== GSTO1 Uncharacterized protein, Bos taurus ==

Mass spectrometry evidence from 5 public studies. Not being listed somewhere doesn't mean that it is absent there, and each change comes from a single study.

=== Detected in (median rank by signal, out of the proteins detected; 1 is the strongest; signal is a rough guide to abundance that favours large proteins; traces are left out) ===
  cumulus cells  #1100 of 2100 (1 study)
  MDBK cells  #2000 of 3100 (1 study)
  MDBK cells (Bos taurus with Caprine alphaherpesvirus 1)  #2100 of 3100 (1 study)
  anterior pituitary  #2400 of 3800 (1 study)
  testis  #2700 of 4400 (1 study)

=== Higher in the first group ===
  estrous cycle day 3-4 vs day 1-2 [corpus luteum of German Fleckvieh dairy cows]: 2.1-fold (n=8)